# Oryza sativa Os03g0758100, Alpha-1,4 glucan phosphorylase [A0A0P0W399]

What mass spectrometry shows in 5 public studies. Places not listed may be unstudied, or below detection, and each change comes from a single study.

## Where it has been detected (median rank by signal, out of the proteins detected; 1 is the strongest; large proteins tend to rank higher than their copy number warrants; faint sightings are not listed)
shoot	#320 of 4300 (1 study)
shoot (Oryza sativa with Rhizoctonia solani)	#330 of 4300 (1 study)
seedling	#740 of 4200 (1 study)
leaf	#980 of 6800 (2 studies, 380 to 1600)

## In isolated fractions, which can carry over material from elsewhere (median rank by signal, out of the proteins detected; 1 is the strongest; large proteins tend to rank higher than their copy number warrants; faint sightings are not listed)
mature grain, starch granules	#23 of 1200 (1 study)